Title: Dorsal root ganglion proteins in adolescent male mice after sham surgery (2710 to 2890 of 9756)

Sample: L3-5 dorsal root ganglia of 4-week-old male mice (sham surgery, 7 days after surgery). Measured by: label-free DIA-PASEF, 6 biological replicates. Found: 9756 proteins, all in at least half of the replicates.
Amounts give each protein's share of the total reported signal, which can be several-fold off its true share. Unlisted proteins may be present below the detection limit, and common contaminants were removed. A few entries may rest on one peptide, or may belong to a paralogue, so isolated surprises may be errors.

• Ergic3 – Endoplasmic reticulum-Golgi intermediate compartment protein 3 [65 ppm]
• Plod3 – Multifunctional procollagen lysine hydroxylase and glycosyltransferase LH3 [65 ppm]
• Ube2v2 – Ubiquitin-conjugating enzyme E2 variant 2 [65 ppm]
• Scrib – Protein scribble homolog [65 ppm]
• Bckdha – 2-oxoisovalerate dehydrogenase subunit alpha, mitochondrial [65 ppm]
• Cpsf7 – Cleavage and polyadenylation specificity factor subunit 7 [65 ppm]
• Fxyd2 – Sodium/potassium-transporting ATPase subunit gamma [65 ppm]
• Txndc9 – Thioredoxin domain-containing protein 9 [65 ppm]
• Cul5 – Cullin-5 [65 ppm]
• Zwint – Outer kinetochore KNL1 complex subunit ZWINT [65 ppm]
• Exoc2 – Exocyst complex component 2 [65 ppm]
• Dclk2 – Serine/threonine-protein kinase DCLK2 [65 ppm]
• Hid1 – Protein HID1 [65 ppm]
• Ankfy1 – Rabankyrin-5 [65 ppm]
• Pnpla6 – Patatin-like phospholipase domain-containing protein 6 [65 ppm]
• Fam234a – Protein FAM234A [65 ppm]
• Iglon5 – IgLON family member 5 [65 ppm]
• Slc37a1 – Glucose-6-phosphate exchanger SLC37A1 [65 ppm]
• Zc2hc1a – Zinc finger C2HC domain-containing protein 1A [65 ppm]
• Tes – Testin [65 ppm]
• Plcd1 – 1-phosphatidylinositol 4,5-bisphosphate phosphodiesterase delta-1 [65 ppm]
• Npdc1 – Neural proliferation differentiation and control protein 1 [65 ppm]
• Top2b – DNA topoisomerase 2-beta [65 ppm]
• Efemp1 – EGF-containing fibulin-like extracellular matrix protein 1 [65 ppm]
• Wbp11 – WW domain-binding protein 11 [65 ppm]
• Npepl1 – Probable aminopeptidase NPEPL1 [65 ppm]
• Csnk1d/Csnk1e – Casein kinase I isoform delta [65 ppm]
• Chmp5 – Charged multivesicular body protein 5 [65 ppm]
• Thoc2 – THO complex subunit 2 [65 ppm]
• Hmcn2 – Hemicentin-2 [64 ppm]
• Rprd1b – Regulation of nuclear pre-mRNA domain-containing protein 1B [64 ppm]
• Atg7 – Ubiquitin-like modifier-activating enzyme ATG7 [64 ppm]
• Letmd1 – LETM1 domain-containing protein 1 [64 ppm]
• Iap [64 ppm]
• Ppil1 – Peptidyl-prolyl cis-trans isomerase-like 1 [64 ppm]
• Setd7 – Histone-lysine N-methyltransferase SETD7 [64 ppm]
• Txnrd2 – Thioredoxin reductase 2, mitochondrial [64 ppm]
• Cryz – Quinone oxidoreductase [64 ppm]
• Dysf – Dysferlin [64 ppm]
• Nqo1 – NAD(P)H dehydrogenase [quinone] 1 [64 ppm]
• Flii – Protein flightless-1 homolog [64 ppm]
• Cops7a – COP9 signalosome complex subunit 7a [64 ppm]
• Pitpnm2 – Membrane-associated phosphatidylinositol transfer protein 2 [64 ppm]
• Sec24a – Protein transport protein Sec24A [64 ppm]
• Entpd5 – Ectonucleoside triphosphate diphosphohydrolase 5 [64 ppm]
• Sf3b5 – Splicing factor 3B subunit 5 [64 ppm]
• Rhob – Rho-related GTP-binding protein RhoB [64 ppm]
• Xpo7 – Exportin-7 [64 ppm]
• Abca8a – ABC-type organic anion transporter ABCA8A [64 ppm]
• Abr – Active breakpoint cluster region-related protein [64 ppm]
• Dock7 – Dedicator of cytokinesis protein 7 [64 ppm]
• Arhgap39 – Rho GTPase-activating protein 39 [64 ppm]
• Enah – Protein enabled homolog [64 ppm]
• Mrpl9 – Large ribosomal subunit protein bL9m [64 ppm]
• Afap1 – Actin filament-associated protein 1 [64 ppm]
• Gimap4 – GTPase IMAP family member 4 [64 ppm]
• Prrc2c – Protein PRRC2C [64 ppm]
• Mark1/Mark3 – Serine/threonine-protein kinase MARK1 [64 ppm]
• Acad8 – Isobutyryl-CoA dehydrogenase, mitochondrial [64 ppm]
• Aarsd1 – Alanyl-tRNA editing protein Aarsd1 [64 ppm]
• Dynlt1 – Dynein light chain Tctex-type 1 [64 ppm]
• Mbl1 – Mannose-binding protein A [64 ppm]
• Apba1/Apba2 – Amyloid-beta A4 precursor protein-binding family A member 1 [64 ppm]
• Mboat7 – Membrane-bound acylglycerophosphatidylinositol O-acyltransferase MBOAT7 [64 ppm]
• Rbbp7 – Histone-binding protein RBBP7 [63 ppm]
• Dhx36 – ATP-dependent DNA/RNA helicase DHX36 [63 ppm]
• Lrrn1 – Leucine-rich repeat neuronal protein 1 [63 ppm]
• Ptn – Pleiotrophin [63 ppm]
• Afm – Afamin [63 ppm]
• Olfml3 – Olfactomedin-like protein 3 [63 ppm]
• Kif3b/Kif3c – Kinesin-like protein KIF3B [63 ppm]
• Rmdn3 – Regulator of microtubule dynamics protein 3 [63 ppm]
• Pycr1/Pycr2 – Pyrroline-5-carboxylate reductase 1, mitochondrial [63 ppm]
• Supt5h – Transcription elongation factor SPT5 [63 ppm]
• Pex19 – Peroxisomal biogenesis factor 19 [63 ppm]
• Ltf – Lactotransferrin [63 ppm]
• Sh3kbp1 – SH3 domain-containing kinase-binding protein 1 [63 ppm]
• Mrpl44 – Large ribosomal subunit protein mL44 [63 ppm]
• Abcf3 – ATP-binding cassette sub-family F member 3 [63 ppm]
• Mmut – Methylmalonyl-CoA mutase, mitochondrial [63 ppm]
• Rab32 – Ras-related protein Rab-32 [63 ppm]
• Arpp19/Ensa – cAMP-regulated phosphoprotein 19 [63 ppm]
• Cmpk2 – UMP-CMP kinase 2, mitochondrial [63 ppm]
• Ufm1 – Ubiquitin-fold modifier 1 [63 ppm]
• Vps25 – Vacuolar protein-sorting-associated protein 25 [63 ppm]
• Smg8 – Nonsense-mediated mRNA decay factor SMG8 [63 ppm]
• Ggct – Gamma-glutamylcyclotransferase [63 ppm]
• Epn1 – Epsin-1 [63 ppm]
• Nfu1 – NFU1 iron-sulfur cluster scaffold homolog, mitochondrial [63 ppm]
• Aatk – Serine/threonine-protein kinase LMTK1 [63 ppm]
• Cpt1c – Palmitoyl thioesterase CPT1C [63 ppm]
• Smc3 – Structural maintenance of chromosomes protein 3 [63 ppm]
• Osbpl9 – Oxysterol-binding protein-related protein 9 [63 ppm]
• Plin4 – Perilipin-4 [62 ppm]
• Lamtor1 – Ragulator complex protein LAMTOR1 [62 ppm]
• Ca1 – Carbonic anhydrase 1 [62 ppm]
• Gstm7 – Glutathione S-transferase Mu 7 [62 ppm]
• Ncstn – Nicastrin [62 ppm]
• Ubl5 – Ubiquitin-like protein 5 [62 ppm]
• Dip2b – Disco-interacting protein 2 homolog B [62 ppm]
• Phlpp1 – PH domain leucine-rich repeat-containing protein phosphatase 1 [62 ppm]
• Gna12 – Guanine nucleotide-binding protein subunit alpha-12 [62 ppm]
• Smc1a – Structural maintenance of chromosomes protein 1A [62 ppm]
• Ap4e1 – AP-4 complex subunit epsilon-1 [62 ppm]
• Mfap5 – Microfibrillar-associated protein 5 [62 ppm]
• Gnpda1/Gnpda2 – Glucosamine-6-phosphate deaminase 1 [62 ppm]
• Arsb – Arylsulfatase B [62 ppm]
• Comtd1 – Catechol O-methyltransferase domain-containing protein 1 [62 ppm]
• Rdh14 – Retinol dehydrogenase 14 [62 ppm]
• Aktip – AKT-interacting protein [62 ppm]
• Sh3pxd2b – SH3 and PX domain-containing protein 2B [62 ppm]
• Dnajb14 – DnaJ homolog subfamily B member 14 [62 ppm]
• Rfk – Riboflavin kinase [62 ppm]
• Mtor – Serine/threonine-protein kinase mTOR [62 ppm]
• Rhbdd1 – Rhomboid-related protein 4 [62 ppm]
• Frzb – Secreted frizzled-related protein 3 [62 ppm]
• Gda – Guanine deaminase [62 ppm]
• Pgm5 – Phosphoglucomutase-like protein 5 [62 ppm]
• Chmp2b – Charged multivesicular body protein 2b [62 ppm]
• Micu1 – Calcium uptake protein 1, mitochondrial [62 ppm]
• Nolc1 – Nucleolar and coiled-body phosphoprotein 1 [62 ppm]
• Ccdc51 – Mitochondrial potassium channel [62 ppm]
• Gnl1 – Guanine nucleotide-binding protein-like 1 [62 ppm]
• Pym1 – Partner of Y14 and mago [62 ppm]
• Ptgr3 – Prostaglandin reductase-3 [62 ppm]
• Gpx7 – Glutathione peroxidase 7 [62 ppm]
• Pald1 – Paladin [62 ppm]
• Bicra – BRD4-interacting chromatin-remodeling complex-associated protein [62 ppm]
• Slc25a24 – Mitochondrial adenyl nucleotide antiporter SLC25A24 [62 ppm]
• Apip – Methylthioribulose-1-phosphate dehydratase [62 ppm]
• Stard10 – START domain-containing protein 10 [62 ppm]
• Kif3a – Kinesin-like protein KIF3A [62 ppm]
• Ephx2 – Bifunctional epoxide hydrolase 2 [62 ppm]
• Txn2 – Thioredoxin, mitochondrial [62 ppm]
• Mprip – Myosin phosphatase Rho-interacting protein [62 ppm]
• Cdv3 – Protein CDV3 [62 ppm]
• Inf2 – Inverted formin-2 [61 ppm]
• Chmp1a – Charged multivesicular body protein 1a [61 ppm]
• Sestd1 – SEC14 domain and spectrin repeat-containing protein 1 [61 ppm]
• Mtmr2 – Phosphatidylinositol-3,5-bisphosphate 3-phosphatase MTMR2 [61 ppm]
• Ctnna3 – Catenin alpha-3 [61 ppm]
• Clip1/Clip2 – CAP-Gly domain-containing linker protein 1 [61 ppm]
• Cd55 – Complement decay-accelerating factor, GPI-anchored [61 ppm]
• Aebp1 – Adipocyte enhancer-binding protein 1 [61 ppm]
• Ethe1 – Persulfide dioxygenase ETHE1, mitochondrial [61 ppm]
• Vamp3 – Vesicle-associated membrane protein 3 [61 ppm]
• Atg4b – Cysteine protease ATG4B [61 ppm]
• Htatsf1 – 17S U2 SnRNP complex component HTATSF1 [61 ppm]
• Rbfox3 – RNA binding protein fox-1 homolog 3 [61 ppm]
• Ppp2r5e – Serine/threonine-protein phosphatase 2A 56 kDa regulatory subunit epsilon isoform [61 ppm]
• Cdc16 – Cell division cycle protein 16 homolog [61 ppm]
• Ptpn23 – Tyrosine-protein phosphatase non-receptor type 23 [61 ppm]
• Exoc7 – Exocyst complex component 7 [61 ppm]
• Tmem11 – Transmembrane protein 11, mitochondrial [61 ppm]
• Nck1 – SH2/SH3 adapter protein Nck1 [61 ppm]
• Ctdp1 – RNA polymerase II subunit A C-terminal domain phosphatase [61 ppm]
• Carmil1 – F-actin-uncapping protein LRRC16A [61 ppm]
• Ablim1 – Actin-binding LIM protein 1 [61 ppm]
• Frmd4a – FERM domain-containing protein 4A [61 ppm]
• Tfam – Transcription factor A, mitochondrial [61 ppm]
• Srsf10 – Serine/arginine-rich splicing factor 10 [61 ppm]
• Ilvbl – 2-hydroxyacyl-CoA lyase 2 [61 ppm]
• Prg2 – Bone marrow proteoglycan [61 ppm]
• Gskip – GSK3B-interacting protein [61 ppm]
• Tnks1bp1 – 182 kDa tankyrase-1-binding protein [61 ppm]
• Dock6/Dock7 – Dedicator of cytokinesis protein 6 [61 ppm]
• Fmod – Fibromodulin [61 ppm]
• P3h1 – Prolyl 3-hydroxylase 1 [61 ppm]
• Pdlim4 – PDZ and LIM domain protein 4 [61 ppm]
• Hcfc1 – Host cell factor 1 [60 ppm]
• Dlg1 – Disks large homolog 1 [60 ppm]
• Sqor – Sulfide:quinone oxidoreductase, mitochondrial [60 ppm]
• Armc6 – Armadillo repeat-containing protein 6 [60 ppm]
• Ap3b1/Ap3b2 – AP-3 complex subunit beta-1 [60 ppm]
• Cog5 – Conserved oligomeric Golgi complex subunit 5 [60 ppm]
• Sumo3 – Small ubiquitin-related modifier 3 [60 ppm]
• Bcap29 – B-cell receptor-associated protein 29 [60 ppm]
• Strn – Striatin [60 ppm]
• Vps13c – Intermembrane lipid transfer protein VPS13C [60 ppm]
• Gstm2/Gstm4 – Glutathione S-transferase Mu 2 [60 ppm]
• Pde1c – Dual specificity calcium/calmodulin-dependent 3',5'-cyclic nucleotide phosphodiesterase 1C [60 ppm]